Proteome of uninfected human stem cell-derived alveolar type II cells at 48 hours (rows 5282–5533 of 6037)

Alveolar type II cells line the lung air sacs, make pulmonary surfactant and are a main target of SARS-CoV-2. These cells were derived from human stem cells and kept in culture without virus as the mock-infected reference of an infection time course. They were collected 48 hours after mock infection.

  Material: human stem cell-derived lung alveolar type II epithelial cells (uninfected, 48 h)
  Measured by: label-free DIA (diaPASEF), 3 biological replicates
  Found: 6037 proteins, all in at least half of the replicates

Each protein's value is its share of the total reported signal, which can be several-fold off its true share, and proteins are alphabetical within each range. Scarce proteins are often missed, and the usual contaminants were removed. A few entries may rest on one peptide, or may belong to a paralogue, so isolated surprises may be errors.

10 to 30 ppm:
gene	description	matched_species
8	ORF8 protein	Severe acute respiratory syndrome coronavirus 2
ACTR5	Actin-related protein 5	Homo sapiens
ADHFE1	Hydroxyacid-oxoacid transhydrogenase, mitochondrial	Homo sapiens
AFF4	AF4/FMR2 family member 4	Homo sapiens
AGPAT2	1-acyl-sn-glycerol-3-phosphate acyltransferase beta	Homo sapiens
AHDC1	Transcription factor Gibbin	Homo sapiens
AKT1S1	Proline-rich AKT1 substrate 1	Homo sapiens
ALG3	Dol-P-Man:Man(5)GlcNAc(2)-PP-Dol alpha-1,3-mannosyltransferase	Homo sapiens
ALS2	Alsin	Homo sapiens
ANKIB1	Ankyrin repeat and IBR domain-containing protein 1	Homo sapiens
ANKRD17	Ankyrin repeat domain-containing protein 17	Homo sapiens
AP1G1	AP-1 complex subunit gamma-1	Homo sapiens
APAF1	Apoptotic protease-activating factor 1	Homo sapiens
ARHGAP27	Rho GTPase-activating protein 27	Homo sapiens
ARIH1	E3 ubiquitin-protein ligase ARIH1	Homo sapiens
ARL2	ADP-ribosylation factor-like protein 2	Homo sapiens
ARL6IP4	ADP-ribosylation factor-like protein 6-interacting protein 4	Homo sapiens
ATG16L1	Autophagy-related protein 16-1	Homo sapiens
ATPAF1	ATP synthase mitochondrial F1 complex assembly factor 1	Homo sapiens
BIRC6	Dual E2 ubiquitin-conjugating enzyme/E3 ubiquitin-protein ligase BIRC6	Homo sapiens
BOD1L1	Biorientation of chromosomes in cell division protein 1-like 1	Homo sapiens
C1orf43	Protein C1orf43	Homo sapiens
C1RL	Complement C1r subcomponent-like protein	Homo sapiens
C2orf49	Ashwin	Homo sapiens
C6orf89	Bombesin receptor-activated protein C6orf89	Homo sapiens
CARD19	Caspase recruitment domain-containing protein 19	Homo sapiens
CASP10	Caspase-10	Homo sapiens
CASP8	Caspase-8	Homo sapiens
CCDC134	Coiled-coil domain-containing protein 134	Homo sapiens
CDC123	Translation initiation factor eIF2 assembly protein	Homo sapiens
CDC26	Anaphase-promoting complex subunit CDC26	Homo sapiens
CDK12	Cyclin-dependent kinase 12	Homo sapiens
CDK13	Cyclin-dependent kinase 13	Homo sapiens
CFI	Complement factor I	Homo sapiens
CHM	Rab proteins geranylgeranyltransferase component A 1	Homo sapiens
CHPF	Chondroitin sulfate synthase 2	Homo sapiens
CNEP1R1	Nuclear envelope phosphatase-regulatory subunit 1	Homo sapiens
CNIH4	Protein cornichon homolog 4	Homo sapiens
CNNM2	Metal transporter CNNM2	Homo sapiens
COG6	Conserved oligomeric Golgi complex subunit 6	Homo sapiens
CROT	Peroxisomal carnitine O-octanoyltransferase	Homo sapiens
CRYBG1	Beta/gamma crystallin domain-containing protein 1	Homo sapiens
CTDSP1	Carboxy-terminal domain RNA polymerase II polypeptide A small phosphatase 1	Homo sapiens
CXCL10	C-X-C motif chemokine 10	Homo sapiens
DCAF5	DDB1- and CUL4-associated factor 5	Homo sapiens
DDX20	Probable ATP-dependent RNA helicase DDX20	Homo sapiens
DGUOK	Deoxyguanosine kinase, mitochondrial	Homo sapiens
DOCK5	Dedicator of cytokinesis protein 5	Homo sapiens
DOP1A	Protein DOP1A	Homo sapiens
DYNLT1	Dynein light chain Tctex-type 1	Homo sapiens
EHHADH	Peroxisomal bifunctional enzyme	Homo sapiens
EIF1AX	Eukaryotic translation initiation factor 1A, X-chromosomal	Homo sapiens
EML3	Echinoderm microtubule-associated protein-like 3	Homo sapiens
ENPP1	Ectonucleotide pyrophosphatase/phosphodiesterase family member 1	Homo sapiens
ENTPD5	Nucleoside diphosphate phosphatase ENTPD5	Homo sapiens
EOGT	EGF domain-specific O-linked N-acetylglucosamine transferase	Homo sapiens
ERBB3	Receptor tyrosine-protein kinase erbB-3	Homo sapiens
ERCC6	Chimeric ERCC6-PGBD3 protein	Homo sapiens
EXOSC2	Exosome complex component RRP4	Homo sapiens
FGFR1OP2	FGFR1 oncogene partner 2	Homo sapiens
FIG4	Polyphosphoinositide phosphatase	Homo sapiens
FILIP1L	Filamin A-interacting protein 1-like	Homo sapiens
FKBP14	Peptidyl-prolyl cis-trans isomerase FKBP14	Homo sapiens
FMNL3	Formin-like protein 3	Homo sapiens
GABPA	GA-binding protein alpha chain	Homo sapiens
GEMIN8	Gem-associated protein 8	Homo sapiens
GGA1	ADP-ribosylation factor-binding protein GGA1	Homo sapiens
GLCCI1	Glucocorticoid-induced transcript 1 protein	Homo sapiens
GLRX2	Glutaredoxin-2, mitochondrial	Homo sapiens
GOLT1B	Vesicle transport protein GOT1B	Homo sapiens
GRAMD4	GRAM domain-containing protein 4	Homo sapiens
GTPBP3	5-taurinomethyluridine-[tRNA] synthase subunit GTPB3, mitochondrial	Homo sapiens
HBS1L	HBS1-like protein	Homo sapiens
HECA	Headcase protein homolog	Homo sapiens
HEMK2	Methyltransferase HEMK2	Homo sapiens
HYCC2	Hyccin 2	Homo sapiens
IFIT5	Interferon-induced protein with tetratricopeptide repeats 5	Homo sapiens
IFNGR1	Interferon gamma receptor 1	Homo sapiens
INF2	Inverted formin-2	Homo sapiens
IPO7	Importin-7	Homo sapiens
JMJD6	Bifunctional arginine demethylase and lysyl-hydroxylase JMJD6	Homo sapiens
JUND	Transcription factor JunD	Homo sapiens
KANK1	KN motif and ankyrin repeat domain-containing protein 1	Homo sapiens
KAT6B	Histone acetyltransferase KAT6B	Homo sapiens
KDM4B	Lysine-specific demethylase 4B	Homo sapiens
KLF5	Krueppel-like factor 5	Homo sapiens
KMT2D	Histone-lysine N-methyltransferase 2D	Homo sapiens
L3MBTL3	Lethal(3)malignant brain tumor-like protein 3	Homo sapiens
LAMA2	Laminin subunit alpha-2	Homo sapiens
LDAF1	Lipid droplet assembly factor 1	Homo sapiens
LDAH	Lipid droplet-associated hydrolase	Homo sapiens
LIFR	Leukemia inhibitory factor receptor	Homo sapiens
LONP2	Lon protease homolog 2, peroxisomal	Homo sapiens
LRP6	Low-density lipoprotein receptor-related protein 6	Homo sapiens
LUZP1	Leucine zipper protein 1	Homo sapiens
LYAR	Cell growth-regulating nucleolar protein	Homo sapiens
MAPK8IP3	C-Jun-amino-terminal kinase-interacting protein 3	Homo sapiens
MAPRE3	Microtubule-associated protein RP/EB family member 3	Homo sapiens
MAST3	Microtubule-associated serine/threonine-protein kinase 3	Homo sapiens
MCEE	Methylmalonyl-CoA epimerase, mitochondrial	Homo sapiens
MCUB	Calcium uniporter regulatory subunit MCUb, mitochondrial	Homo sapiens
MED15	Mediator of RNA polymerase II transcription subunit 15	Homo sapiens
MED23	Mediator of RNA polymerase II transcription subunit 23	Homo sapiens
MED28	Mediator of RNA polymerase II transcription subunit 28	Homo sapiens
MGAT4C	Alpha-1,3-mannosyl-glycoprotein 4-beta-N-acetylglucosaminyltransferase C	Homo sapiens
Mgu	Uroporphyrinogen-III synthase	Homo sapiens
MIDEAS	Mitotic deacetylase-associated SANT domain protein	Homo sapiens
MIGA1	Mitoguardin 1	Homo sapiens
MON1B	Vacuolar fusion protein MON1 homolog B	Homo sapiens
MON2	Protein MON2 homolog	Homo sapiens
MORC3	MORC family CW-type zinc finger protein 3	Homo sapiens
MPDU1	Mannose-P-dolichol utilization defect 1 protein	Homo sapiens
MPG	DNA-3-methyladenine glycosylase	Homo sapiens
MPV17	Mitochondrial inner membrane protein Mpv17	Homo sapiens
MREG	Melanoregulin	Homo sapiens
MRTFA	Myocardin-related transcription factor A	Homo sapiens
MTERF3	Transcription termination factor 3, mitochondrial	Homo sapiens
MTMR12	Myotubularin-related protein 12	Homo sapiens
MTR	Methionine synthase	Homo sapiens
MTRF1L	Peptide chain release factor 1-like, mitochondrial	Homo sapiens
MYO9B	Unconventional myosin-IXb	Homo sapiens
NCOA2	Nuclear receptor coactivator 2	Homo sapiens
NCOR1	Nuclear receptor corepressor 1	Homo sapiens
NECTIN1	Nectin-1	Homo sapiens
NOB1	RNA-binding protein NOB1	Homo sapiens
NOC4L	Nucleolar complex protein 4 homolog	Homo sapiens
NRM	Nurim	Homo sapiens
NT5DC3	5'-nucleotidase domain-containing protein 3	Homo sapiens
NUB1	NEDD8 ultimate buster 1	Homo sapiens
NUDT1	Oxidized purine nucleoside triphosphate hydrolase	Homo sapiens
NUDT12	NAD-capped RNA hydrolase NUDT12	Homo sapiens
NUDT2	Bis(5'-nucleosyl)-tetraphosphatase [asymmetrical]	Homo sapiens
ORMDL3	ORM1-like protein 3	Homo sapiens
PAK1IP1	p21-activated protein kinase-interacting protein 1	Homo sapiens
PAXBP1	PAX3- and PAX7-binding protein 1	Homo sapiens
PCDHA11/PCDHA10	Protocadherin alpha-11	Homo sapiens
PEX13	Peroxisomal membrane protein PEX13	Homo sapiens
PEX19	Peroxisomal biogenesis factor 19	Homo sapiens
PHF2	Lysine-specific demethylase PHF2	Homo sapiens
PHF6	PHD finger protein 6	Homo sapiens
PIGN	GPI ethanolamine phosphate transferase 1	Homo sapiens
PINX1	PIN2/TERF1-interacting telomerase inhibitor 1	Homo sapiens
PISD	Phosphatidylserine decarboxylase proenzyme, mitochondrial	Homo sapiens
PLA2G12B	Group XIIB secretory phospholipase A2-like protein	Homo sapiens
PLCB3	1-phosphatidylinositol 4,5-bisphosphate phosphodiesterase beta-3	Homo sapiens
PLEKHA1	Pleckstrin homology domain-containing family A member 1	Homo sapiens
POLR2L	DNA-directed RNA polymerases I, II, and III subunit RPABC5	Homo sapiens
POM121C/POM121	Nuclear envelope pore membrane protein POM 121C	Homo sapiens
PPAT	Amidophosphoribosyltransferase	Homo sapiens
PPCDC	Phosphopantothenoylcysteine decarboxylase	Homo sapiens
PPP1R2	Protein phosphatase inhibitor 2	Homo sapiens
PPP2R5A	Serine/threonine-protein phosphatase 2A 56 kDa regulatory subunit alpha isoform	Homo sapiens
PRKAR1B	cAMP-dependent protein kinase type I-beta regulatory subunit	Homo sapiens
PSEN2	Presenilin-2	Homo sapiens
PSMG3	Proteasome assembly chaperone 3	Homo sapiens
PTDSS2	Phosphatidylserine synthase 2	Homo sapiens
QPCTL	Glutaminyl-peptide cyclotransferase-like protein	Homo sapiens
QRICH1	Transcriptional regulator QRICH1	Homo sapiens
RAB15	Ras-related protein Rab-15	Homo sapiens
RAB20	Ras-related protein Rab-20	Homo sapiens
RAB31	Ras-related protein Rab-31	Homo sapiens
RALGAPA2	Ral GTPase-activating protein subunit alpha-2	Homo sapiens
RBBP5	Retinoblastoma-binding protein 5	Homo sapiens
RBM4B	RNA-binding protein 4B	Homo sapiens
RBM7	RNA-binding protein 7	Homo sapiens
RBMX2	RNA-binding motif protein, X-linked 2	Homo sapiens
RBPMS	RNA-binding protein with multiple splicing	Homo sapiens
rep	Replicase polyprotein 1ab	Severe acute respiratory syndrome coronavirus 2
RHBDF2	Inactive rhomboid protein 2	Homo sapiens
RICTOR	Rapamycin-insensitive companion of mTOR	Homo sapiens
RIF1	Telomere-associated protein RIF1	Homo sapiens
RLN1	Prorelaxin H1	Homo sapiens
RNASEL	2-5A-dependent ribonuclease	Homo sapiens
RNGTT	mRNA-capping enzyme	Homo sapiens
ROBO1	Roundabout homolog 1	Homo sapiens
RPAIN	RPA-interacting protein	Homo sapiens
RPIA	Ribose-5-phosphate isomerase	Homo sapiens
RPL37	Large ribosomal subunit protein eL37	Homo sapiens
RPP25	Ribonuclease P protein subunit p25	Homo sapiens
RPS6KB2	Ribosomal protein S6 kinase beta-2	Homo sapiens
SAP30	Histone deacetylase complex subunit SAP30	Homo sapiens
SBDS	Ribosome maturation protein SBDS	Homo sapiens
SCOC	Short coiled-coil protein	Homo sapiens
SDK1	Protein sidekick-1	Homo sapiens
SELENOO	Protein adenylyltransferase SelO, mitochondrial	Homo sapiens
SETD1A	Histone-lysine N-methyltransferase SETD1A	Homo sapiens
SHARPIN	Sharpin	Homo sapiens
SLC15A4	Solute carrier family 15 member 4	Homo sapiens
SLC16A3	Monocarboxylate transporter 4	Homo sapiens
SLC16A7	Monocarboxylate transporter 2	Homo sapiens
SLC35E1	Solute carrier family 35 member E1	Homo sapiens
SLC39A6	Zinc transporter ZIP6	Homo sapiens
SLC39A8	Metal cation symporter ZIP8	Homo sapiens
SLCO4C1	Solute carrier organic anion transporter family member 4C1	Homo sapiens
SMAP	Small acidic protein	Homo sapiens
SMARCD1	SWI/SNF-related matrix-associated actin-dependent regulator of chromatin subfamily D member 1	Homo sapiens
SMG1	Serine/threonine-protein kinase SMG1	Homo sapiens
SMU1	WD40 repeat-containing protein SMU1	Homo sapiens
SMYD5	Protein-lysine N-trimethyltransferase SMYD5	Homo sapiens
SNX8	Sorting nexin-8	Homo sapiens
SORCS2	VPS10 domain-containing receptor SorCS2	Homo sapiens
SP100	Nuclear autoantigen Sp-100	Homo sapiens
SP110	Sp110 nuclear body protein	Homo sapiens
SPART	Spartin	Homo sapiens
SRXN1	Sulfiredoxin-1	Homo sapiens
STAP2	Signal-transducing adaptor protein 2	Homo sapiens
SUCO	SUN domain-containing ossification factor	Homo sapiens
SUPT20H	Transcription factor SPT20 homolog	Homo sapiens
TAF6	Transcription initiation factor TFIID subunit 6	Homo sapiens
TANC2	Protein TANC2	Homo sapiens
TAP1	Antigen peptide transporter 1	Homo sapiens
TAPT1	Transmembrane anterior posterior transformation protein 1 homolog	Homo sapiens
TAX1BP1	Tax1-binding protein 1	Homo sapiens
TCAF1	TRPM8 channel-associated factor 1	Homo sapiens
TCIM	Transcriptional and immune response regulator	Homo sapiens
TENT2	Poly(A) RNA polymerase GLD2	Homo sapiens
TGFBR2	TGF-beta receptor type-2	Homo sapiens
THEM4	Acyl-coenzyme A thioesterase THEM4	Homo sapiens
THSD4	Thrombospondin type-1 domain-containing protein 4	Homo sapiens
THUMPD3	tRNA (guanine(6)-N(2))-methyltransferase THUMP3	Homo sapiens
TMC6	Transmembrane channel-like protein 6	Homo sapiens
TMED3	Transmembrane emp24 domain-containing protein 3	Homo sapiens
TMEM131	Transmembrane protein 131	Homo sapiens
TMEM68	DGAT1/2-independent enzyme synthesizing storage lipids	Homo sapiens
TNC	Tenascin	Homo sapiens
TNPO2	Transportin-2	Homo sapiens
TRIM16	Tripartite motif-containing protein 16	Homo sapiens
TRIM32	E3 ubiquitin-protein ligase TRIM32	Homo sapiens
TRIM4	E3 ubiquitin-protein ligase TRIM4	Homo sapiens
TRMT61A	tRNA (adenine(58)-N(1))-methyltransferase catalytic subunit TRMT61A	Homo sapiens
TUBGCP2	Gamma-tubulin complex component 2	Homo sapiens
TUBGCP6	Gamma-tubulin complex component 6	Homo sapiens
TXNIP	Thioredoxin-interacting protein	Homo sapiens
UAP1	UDP-N-acetylhexosamine pyrophosphorylase	Homo sapiens
UBA52	Ubiquitin-ribosomal protein eL40 fusion protein	Homo sapiens
UBE2L6	Ubiquitin/ISG15-conjugating enzyme E2 L6	Homo sapiens
UCKL1	Uridine-cytidine kinase-like 1	Homo sapiens
UNC93B1	Protein unc-93 homolog B1	Homo sapiens
UQCC1	Ubiquinol-cytochrome c reductase complex assembly factor 1	Homo sapiens
USP12	Ubiquitin carboxyl-terminal hydrolase 12	Homo sapiens
USP6NL	USP6 N-terminal-like protein	Homo sapiens
VAMP4	Vesicle-associated membrane protein 4	Homo sapiens
WAC	WW domain-containing adapter protein with coiled-coil	Homo sapiens
WBP4	WW domain-binding protein 4	Homo sapiens
WIF1	Wnt inhibitory factor 1	Homo sapiens
ZMYM3	Zinc finger MYM-type protein 3	Homo sapiens
ZNF385A	Zinc finger protein 385A	Homo sapiens
ZNF385B	Zinc finger protein 385B	Homo sapiens
ZNF45	Zinc finger protein 45	Homo sapiens
ZNF592	Zinc finger protein 592	Homo sapiens
ZNF644	Zinc finger protein 644	Homo sapiens
ZNFX1	NFX1-type zinc finger-containing protein 1	Homo sapiens